Sox2, Rattus norvegicus

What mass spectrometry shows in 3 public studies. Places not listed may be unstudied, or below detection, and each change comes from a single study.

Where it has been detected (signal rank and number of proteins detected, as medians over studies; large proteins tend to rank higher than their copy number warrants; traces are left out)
  ependymal cells	rank 760 of 1100 (1 study)
  oligodendrocyte precursor cells	rank 1500 of 3400 (1 study)
  neurointermediate lobe of pituitary	rank 4400 of 6800 (1 study)